PCBP2 – Poly(rC) binding protein 2 in Macaca mulatta [F7HME5]

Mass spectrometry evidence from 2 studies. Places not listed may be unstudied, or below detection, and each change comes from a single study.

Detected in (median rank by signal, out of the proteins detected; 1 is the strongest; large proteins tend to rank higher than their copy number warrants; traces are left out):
- thymus; no. 91 of 6800 (1 study)
- pituitary gland; no. 120 of 7200 (1 study)
- spleen; no. 130 of 6400 (1 study)
- ovary; no. 160 of 4400 (1 study)
- fallopian tube; no. 200 of 6400 (1 study)
- duodenum; no. 200 of 5900 (1 study)
- lung; no. 250 of 6200 (1 study)
- pancreas; no. 230 of 5300 (1 study)
- ileocecum; no. 230 of 5300 (1 study)
- uterus; no. 240 of 4800 (1 study)
- cecum; no. 310 of 6500 (1 study)
- hypothalamus; no. 300 of 6100 (1 study)
- supramarginal gyrus; no. 310 of 6200 (1 study)
- frontal pole; no. 300 of 6000 (1 study)
- stomach; no. 320 of 6600 (1 study)
- adrenal gland; no. 350 of 7100 (1 study)
- superior temporal gyrus; no. 340 of 6000 (1 study)
- hippocampus; no. 340 of 5800 (1 study)
- liver; no. 340 of 4900 (1 study)
- skin of back; no. 420 of 5300 (1 study)
- kidney; no. 460 of 5900 (1 study)
- facial skin; no. 390 of 3400 (1 study)
- carotid artery; no. 500 of 4500 (1 study)
- aortic arch; no. 560 of 4800 (1 study)
- femoral artery; no. 510 of 3500 (1 study)
- skeletal muscle; no. 410 of 2000 (1 study)
- femoral vein; no. 600 of 3300 (1 study)
- heart; no. 670 of 3300 (1 study)
- primary visual cortex; no. 570 of 1200 (1 study)
- entorhinal cortex; no. 640 of 1300 (1 study)
- dorsolateral prefrontal cortex; no. 610 of 1100 (1 study)